## SCIN (Adseverin), Sus scrofa [A0A287AE16]

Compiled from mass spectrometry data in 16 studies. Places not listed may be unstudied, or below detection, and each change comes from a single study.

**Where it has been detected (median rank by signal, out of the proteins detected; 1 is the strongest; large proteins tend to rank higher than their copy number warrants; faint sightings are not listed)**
* jejunum	rank 190 of 3500 (1 study)
* ileum	rank 200 of 3300 (1 study)
* stomach pylorus	rank 210 of 3000 (1 study)
* duodenum	rank 360 of 3500 (1 study)
* endometrium	rank 460 of 5100 (1 study)
* jejunum	rank 260 of 1300 (1 study)
* articular cartilage	rank 170 of 520 (1 study)
* pituitary gland	rank 610 of 6400 (1 study)
* kidney	rank 700 of 3300 (1 study)
* jejunum (Sus scrofa domesticus with Porcine epidemic diarrhea virus)	rank 440 of 1300 (1 study)
* bladder urothelium	rank 330 of 490 (1 study)
* proximal colon	rank 930 of 3500 (1 study)
* distal colon	rank 1100 of 3200 (1 study)
* lung	rank 1800 of 6100 (1 study)
* lung lower lobe	rank 1400 of 3200 (1 study)
* lung	rank 1800 of 4600 (1 study)
* cecum	rank 1500 of 3500 (1 study)
* pancreatic ductal organoids	rank 2600 of 8300 (1 study)
* lung upper lobe	rank 1800 of 2900 (1 study)
* caudate nucleus	rank 3000 of 5100 (1 study)

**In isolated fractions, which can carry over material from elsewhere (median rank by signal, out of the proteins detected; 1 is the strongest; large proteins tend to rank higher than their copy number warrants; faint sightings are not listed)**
* seminal plasma, extracellular vesicles	rank 250 of 1700 (2 studies, 180 to 320)

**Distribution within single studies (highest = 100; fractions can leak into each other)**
* jejunum 100, distal colon 58, proximal colon 54

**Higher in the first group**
* 360 days vs 60 days of age [backfat of Ningxiang barrow pigs]: 1.4× (n=3)
* 6 months vs 0 months old, small-body Lijiang pigs [longissimus dorsi muscle of small-body Lijiang pigs]: 5.1× (n=3)

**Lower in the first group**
* PEDV infection vs uninfected control [jejunum of 7-day-old piglets]: 2× (n=7)

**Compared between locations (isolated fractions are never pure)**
* jejunum vs proximal colon [gastrointestinal mucus of adult pig]: 1.8× higher (n=3)